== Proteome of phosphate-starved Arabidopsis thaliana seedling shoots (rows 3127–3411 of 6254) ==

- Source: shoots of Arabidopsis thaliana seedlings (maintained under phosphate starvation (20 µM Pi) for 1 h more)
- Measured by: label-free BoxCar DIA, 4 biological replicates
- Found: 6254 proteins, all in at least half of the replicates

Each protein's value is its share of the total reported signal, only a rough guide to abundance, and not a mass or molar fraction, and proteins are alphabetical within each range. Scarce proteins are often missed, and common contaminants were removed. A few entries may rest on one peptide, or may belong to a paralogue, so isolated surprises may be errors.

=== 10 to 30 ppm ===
- 3BETAHSD/D2 3beta-hydroxysteroid-dehydrogenase/decarboxylase isoform 2
- AAE17 Probable acyl-activating enzyme 17, peroxisomal
- ABCG11 ABC transporter G family member 11
- ABCG2/ABCG1/ABCG6 ABC transporter G family member 2
- ABCG32 ABC transporter G family member 32
- ABCG37 ABC transporter G family member 37
- ABCI8 Iron-sulfur cluster assembly SufBD family protein ABCI8, chloroplastic
- ACT2 Actin-2
- AGD2 Probable aldo-keto reductase 2
- AL6 PHD finger protein ALFIN-LIKE 6
- ALA1 Phospholipid-transporting ATPase 1
- ALA11 Probable phospholipid-transporting ATPase 11
- ALAAT2 Alanine aminotransferase 2, mitochondrial
- ALDH22A1 Aldehyde dehydrogenase 22A1
- ALPHAC-AD AP-2 complex subunit alpha-2
- AP3M AP-3 complex subunit mu
- APK1 Adenylyl-sulfate kinase 1, chloroplastic
- APY3 Probable apyrase 3
- ARAC5 Rac-like GTP-binding protein ARAC5
- ARL8A ADP-ribosylation factor-like protein 8a
- ASE2 Amidophosphoribosyltransferase 2, chloroplastic
- At1g03010 BTB/POZ domain-containing protein At1g03010
- At1g04970 Putative BPI/LBP family protein At1g04970
- At1g07440 Tropinone reductase homolog At1g07440
- At1g09910 rhamnogalacturonan endolyase
- At1g13930 Nodulin-related protein 2
- At1g17710 Inorganic pyrophosphatase 2
- At1g19110 Inter-alpha-trypsin inhibitor heavy chain-like protein
- At1g23120 Polyketide cyclase/dehydrase and lipid transport superfamily protein
- At1g24050 At1g24050/T23E23_11
- At1g25420 Uncharacterized protein At1g25420
- At1g26550 Peptidyl-prolyl cis-trans isomerase
- At1g28660 GDSL esterase/lipase At1g28660
- At1g29470 Probable methyltransferase PMT24
- At1g30630 Coatomer subunit epsilon-1
- At1g30890 Integral membrane HRF1 family protein
- At1g30910 MOSC domain-containing protein
- At1g31130 Polyadenylate-binding protein 1-B-binding protein
- At1g33610 Uncharacterized protein
- At1g52510 (thale cress) hypothetical protein
- At1g53440 Probable LRR receptor-like serine/threonine-protein kinase At1g53440
- At1g59620 Probable disease resistance protein At1g59620
- At1g64330 At1g64330
- At1g64650 Molybdate-anion transporter
- At1g65220 W2 domain-containing protein
- At1g67360 REF/SRPP-like protein At1g67360
- At1g67750 Probable pectate lyase 5
- At1g73180 Eukaryotic translation initiation factor 2A
- At1g73740 Glycosyltransferase
- At1g74640 Alpha/beta-Hydrolases superfamily protein
- At2g03430 Putative ankyrin
- At2g18330 AAA-type ATPase family protein
- At2g18400 Putative ribosomal protein L6
- At2g18990 Thioredoxin domain-containing protein 9 homolog
- At2g19880 ceramide glucosyltransferase
- At2g24330 Uncharacterized protein At2g24330
- At2g25280 Protein MEMO1
- At2g25950 PITH domain protein (DUF1000)
- At2g29290 Tropinone reductase homolog At2g29290
- At2g30270 Protein LURP-one-related 7
- At2g30695 peptidylprolyl isomerase
- At2g34560 (thale cress) hypothetical protein
- At2g35450 Uncharacterized protein At2g35450
- At2g37400 Uncharacterized protein
- At2g39960 Signal peptidase complex subunit 2
- At2g44260 DUF946 family protein (DUF946)
- At2g46100 (thale cress) hypothetical protein
- At3g04500 (thale cress) hypothetical protein
- AT3G08600.1
- At3g12260 NADH dehydrogenase [ubiquinone] 1 alpha subcomplex subunit 6
- At3g15290 (thale cress) hypothetical protein
- At3g16220 Uncharacterized protein At3g16220
- At3g17900 AT3g17900/MEB5_12
- At3g19740 P-loop containing nucleoside triphosphate hydrolases superfamily protein
- AT3G19780.1
- At3g19870 AP-5 complex subunit beta-like protein
- AT3G22950.1
- At3g23600 Dienelactone hydrolase domain-containing protein
- At3g46220 E3 UFM1-protein ligase 1 homolog
- At3g47560 Alpha/beta-Hydrolases superfamily protein
- At3g51330 Eukaryotic aspartyl protease family protein
- At3g51660 LS1-like protein
- At3g51890 Clathrin light chain 3
- At3g60810 (thale cress) hypothetical protein
- At3g60910 S-adenosyl-L-methionine-dependent methyltransferases superfamily protein
- At3g61260 Uncharacterized protein At3g61260
- AT3G61990.1
- At3g62820 Pectinesterase inhibitor domain-containing protein
- AT4G00860.1
- AT4G02120.1
- At4g08960 Serine/threonine-protein phosphatase 2A activator
- At4g09750 NAD(P)-binding Rossmann-fold superfamily protein
- At4g11175 Translation initiation factor IF-1, chloroplastic
- At4g12300 Cytochrome P450
- At4g12590 ER membrane protein complex subunit 3
- At4g22470 Extensin-like protein
- At4g24380 Dihydrofolate reductase
- At4g26350 Putative F-box/FBD/LRR-repeat protein At4g26350
- At4g30600 AT4g30600/F17I23_60
- At4g32260 ATPase b'-subunit
- At4g32285 Probable clathrin assembly protein At4g32285
- At4g36680 Small ribosomal subunit protein mL103 (rPPR7)
- AT4G39960.1
- AT5G10700.1
- At5g10830 (thale cress) hypothetical protein
- At5g12410 THUMP domain-containing protein
- At5g12950 Proline-tRNA ligase (DUF1680)
- At5g15870 glucan endo-1,3-beta-D-glucosidase
- At5g16150 Plastidic glucose transporter 4
- AT5G17710.1
- At5g21060 Homoserine dehydrogenase
- At5g22020 At5g22020
- At5g22580 Stress-response A/B barrel domain-containing protein At5g22580
- At5g23390 AT5g23390/T32G24_2
- At5g24690 Uncharacterized protein At5g24690
- At5g28740 Uncharacterized protein
- At5g38640 Translation initiation factor eIF2B subunit delta
- At5g41330 BTB/POZ domain-containing protein At5g41330
- At5g43580 Uncharacterized protein At5g43580
- At5g49555 Pyridine nucleotide-disulfide oxidoreductase domain-containing protein 2
- At5g53860 Uncharacterized protein At5g53860
- At5g59540 1-aminocyclopropane-1-carboxylate oxidase homolog 12
- At5g61990 Pentatricopeptide repeat-containing protein At5g61990, mitochondrial
- At5g65750 2-oxoglutarate dehydrogenase, E1 component
- B''DELTA Probable serine/threonine protein phosphatase 2A regulatory subunit B''delta
- BCAT6 Branched-chain-amino-acid aminotransferase 6
- BG2 Glucan endo-1,3-beta-glucosidase, acidic isoform
- BGAL8 Beta-galactosidase 8
- BSL2 Serine/threonine-protein phosphatase BSL2
- C50 Chaperone protein dnaJ 50
- CHR11 ISWI chromatin-remodeling complex ATPase CHR11
- CLC-A Chloride channel protein CLC-a
- CLPT1 ATP-dependent Clp protease ATP-binding subunit CLPT1, chloroplastic
- COBL2 COBRA-like protein 2
- CPK9 Calcium-dependent protein kinase 9
- CPSF160 Cleavage and polyadenylation specificity factor subunit 1
- CRK26 Cysteine-rich receptor-like protein kinase 26
- CRK29 Cysteine-rich receptor-like protein kinase 29
- CRWN1 Protein CROWDED NUCLEI 1
- CRY1 Cryptochrome-1
- CSP4 Cold shock domain-containing protein 4
- CTL1 Chitinase-like protein 1
- CURT1A Protein CURVATURE THYLAKOID 1A, chloroplastic
- CYP705A12 Cytochrome P450 705A12
- CYP708A2 Cytochrome P450 708A2
- CYP71A18/CYP71A12 Cytochrome P450 71A18
- DCP5 Protein decapping 5
- DTX47 Protein DETOXIFICATION 47, chloroplastic
- ECA3 Calcium-transporting ATPase 3, endoplasmic reticulum-type
- ECH2 Enoyl-CoA hydratase 2, peroxisomal
- ECHIA Probable enoyl-CoA hydratase 1, peroxisomal
- EDR2 Protein ENHANCED DISEASE RESISTANCE 2
- EIF2A Eukaryotic translation initiation factor 2 subunit alpha
- ELF5A-1 Eukaryotic translation initiation factor 5A-1
- ELF5A-3 Eukaryotic translation initiation factor 5A-3
- EMB2247 Valine--tRNA ligase, chloroplastic/mitochondrial 2
- ENT1 Equilibrative nucleotide transporter 1
- EPSIN2 Clathrin interactor EPSIN 2
- ERDJ2A DnaJ protein ERDJ2A
- EXPA15 Expansin-A15
- F3H Naringenin,2-oxoglutarate 3-dioxygenase
- FAD7 sn-2 acyl-lipid omega-3 desaturase (ferredoxin), chloroplastic
- FAMT Farnesoic acid carboxyl-O-methyltransferase
- FEN1 Flap endonuclease 1
- FKBP16-1 Peptidyl-prolyl cis-trans isomerase FKBP16-1, chloroplastic
- FMOGS-OX3 Flavin-containing monooxygenase FMO GS-OX3
- FTB Protein farnesyltransferase subunit beta
- FXG1 Alpha-L-fucosidase 3
- GAMMACA2 Gamma carbonic anhydrase 2, mitochondrial
- GAMMACAL1 Gamma carbonic anhydrase-like 1, mitochondrial
- GCD1 Small ribosomal subunit protein mS75
- GLCNAC1PUT1 UDP-N-acetylglucosamine diphosphorylase 1
- GLCNAC1PUT2 UDP-N-acetylglucosamine diphosphorylase 2
- GLO3 Peroxisomal (S)-2-hydroxyacid oxidase GLO3
- GPA1 Guanine nucleotide-binding protein alpha-1 subunit
- GPT2 Glucose-6-phosphate/phosphate translocator 2, chloroplastic
- GYRA DNA gyrase subunit A, chloroplastic/mitochondrial
- HIRD11 Dehydrin HIRD11
- HMGB3 High mobility group B protein 3
- HNL Alpha-hydroxynitrile lyase
- HSK Homoserine kinase
- HSP21.7 21.7 kDa class VI heat shock protein
- HXK2 Hexokinase-2
- IMPA6 Importin subunit alpha-6
- IPP1 Isopentenyl-diphosphate Delta-isomerase I, chloroplastic
- IQD2 Protein IQ-DOMAIN 2
- JMJ30 Lysine-specific demethylase JMJ30
- KAS1 3-oxoacyl-[acyl-carrier-protein] synthase I, chloroplastic
- KEG E3 ubiquitin-protein ligase KEG
- KEU SNARE-interacting protein KEULE
- LCB1 Long chain base biosynthesis protein 1
- LIR1 Light-regulated protein 1, chloroplastic
- LRX3 Leucine-rich repeat extensin-like protein 3
- LSG1-1 GTPase LSG1-1
- LSM1B Sm-like protein LSM1B
- LSM3A Sm-like protein LSM3A
- MAM1 Methylthioalkylmalate synthase 1, chloroplastic
- MAP2B Methionine aminopeptidase 2B
- MES10 Methylesterase 10
- MKK2 Mitogen-activated protein kinase kinase 2
- MLO1 MLO-like protein 1
- MPK8 Mitogen-activated protein kinase 8
- MRS2-11 Magnesium transporter MRS2-11, chloroplastic
- MSR1 Protein MANNAN SYNTHESIS-RELATED 1
- MSSP1 Monosaccharide-sensing protein 1
- MTV1 Protein MODIFIED TRANSPORT TO THE VACUOLE 1
- NPC3 Non-specific phospholipase C3
- OMR1 Threonine dehydratase biosynthetic, chloroplastic
- PA200 Proteasome activator subunit 4
- PAE12 Pectin acetylesterase 12
- PAP5 Probable plastid-lipid-associated protein 5, chloroplastic
- PATL4 Patellin-4
- PDF2.3 Defensin-like protein 1
- PDIL5-1 Protein disulfide-isomerase 5-1
- PDS5A Sister chromatid cohesion protein PDS5 homolog A
- PER56 Peroxidase 56
- PEX11E Peroxisomal membrane protein 11E
- PEX7 Peroxisome biogenesis protein 7
- PFK5 ATP-dependent 6-phosphofructokinase 5, chloroplastic
- PHB1 Prohibitin-1, mitochondrial
- PHOX4 Protein PHOX4
- PHT2-1 Inorganic phosphate transporter 2-1, chloroplastic
- PIS1/PIS2 CDP-diacylglycerol--inositol 3-phosphatidyltransferase 1
- PME24 Putative pectinesterase/pectinesterase inhibitor 24
- PNP1 Polyribonucleotide nucleotidyltransferase 1, chloroplastic
- PNSL1 Photosynthetic NDH subunit of lumenal location 1, chloroplastic
- PP2A3 Serine/threonine-protein phosphatase PP2A-3 catalytic subunit
- PPD4 PsbP domain-containing protein 4, chloroplastic
- PRP39-1 Pre-mRNA-processing factor 39-1
- PTAC5 Protein disulfide isomerase pTAC5, chloroplastic
- PUB1 Probable ubiquitin conjugation factor E4
- PUB43 U-box domain-containing protein 43
- PUR2 Phosphoribosylamine--glycine ligase, chloroplastic
- QQT2 GPN-loop GTPase QQT2
- RABA2D Ras-related protein RABA2d
- RABB1B Ras-related protein RABB1b
- RAD23A Probable ubiquitin receptor RAD23a
- RANGAP1 RAN GTPase-activating protein 1
- RBP47C' Polyadenylate-binding protein RBP47C'
- RGGB RGG repeats nuclear RNA binding protein B
- RH51 DEAD-box ATP-dependent RNA helicase 51
- RH53 DEAD-box ATP-dependent RNA helicase 53, mitochondrial
- RIN4 RPM1-interacting protein 4
- RPL10 Large ribosomal subunit protein uL10c
- rpl16 Large ribosomal subunit protein uL16c
- RPN2B 26S proteasome non-ATPase regulatory subunit 1 homolog B
- RPP1C Large ribosomal subunit protein P1y
- RPS10 Small ribosomal subunit protein uS10c
- RPS3 Small ribosomal subunit protein uS3m
- SAM2 S-adenosylmethionine synthase 2
- SAT3 Serine acetyltransferase 3, mitochondrial
- SBT1.3 Subtilisin-like protease SBT1.3
- SCPL11 Serine carboxypeptidase-like 11
- SCPL26 Serine carboxypeptidase-like 26
- SCPL45 Serine carboxypeptidase-like 45
- SDR3a Short-chain dehydrogenase reductase 3a
- SEC221 25.3 kDa vesicle transport protein SEC22-1
- SNX1 Sorting nexin 1
- SPK1 Guanine nucleotide exchange factor SPIKE 1
- SPS3 Solanesyl diphosphate synthase 3, chloroplastic/mitochondrial
- SRPP Protein SEED AND ROOT HAIR PROTECTIVE PROTEIN
- SS4 Probable starch synthase 4, chloroplastic/amyloplastic
- SSL11 Protein STRICTOSIDINE SYNTHASE-LIKE 11
- SSL4 Protein STRICTOSIDINE SYNTHASE-LIKE 4
- STN7 Serine/threonine-protein kinase STN7, chloroplastic
- SUN1 SUN domain-containing protein 1
- SYNC2 Asparagine--tRNA ligase, cytoplasmic 2
- TED7 Protein TRACHEARY ELEMENT DIFFERENTIATION-RELATED 7
- TIF3C1 Eukaryotic translation initiation factor 3 subunit C
- TMN8 Transmembrane 9 superfamily member 8
- TPR2 Topless-related protein 2
- TRS130 Trafficking protein particle complex II-specific subunit 130 homolog
- TUBG1/TUBG2 Tubulin gamma-1 chain
- UGE5 UDP-glucose 4-epimerase 5
- UGT71C4 Flavonol 3-O-glucosyltransferase UGT71C4
- UGT72B3 UDP-glycosyltransferase 72B3
- UGT73B2 UDP-glucosyl transferase 73B2
- UGT79B8 UDP-glycosyltransferase 79B8
- UGT89B1 Flavonol 3-O-glucosyltransferase UGT89B1
- UKL1 Uridine/cytidine kinase UKL1, chloroplastic
- VAMP724 Vesicle-associated membrane protein 724
- XI-2 Myosin-6
- XI-K Myosin-17
- XTH26 Probable xyloglucan endotransglucosylase/hydrolase protein 26
- YCF54 Protein YCF54, chloroplastic